**Oryza sativa LOC_Os11g05290 (Expressed protein)**

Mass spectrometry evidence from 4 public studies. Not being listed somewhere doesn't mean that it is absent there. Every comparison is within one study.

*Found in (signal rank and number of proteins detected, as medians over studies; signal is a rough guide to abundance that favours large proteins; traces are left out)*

• shoot [#1500 of 4300 (1 study)]
• shoot (Oryza sativa with Rhizoctonia solani) [#1700 of 4300 (1 study)]
• leaf [#2900 of 7500 (3 studies, 2000 to 5300)]